C1H15orf48 (Chromosome 1 C15orf48 homolog), Sus scrofa

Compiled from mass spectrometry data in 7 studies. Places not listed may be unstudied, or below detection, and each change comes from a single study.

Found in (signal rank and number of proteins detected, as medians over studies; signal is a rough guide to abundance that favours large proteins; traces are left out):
- sperm	#180 of 1700 (1 study)
- sperm	#200 of 1500 (2 studies, 120 to 280)
- jejunum	#690 of 1300 (1 study)
- jejunum (Sus scrofa domesticus with Porcine epidemic diarrhea virus)	#770 of 1300 (1 study)
- oocytes	#1100 of 1700 (1 study)
- lung	#2900 of 6100 (1 study)
- endometrium	#3300 of 5100 (1 study)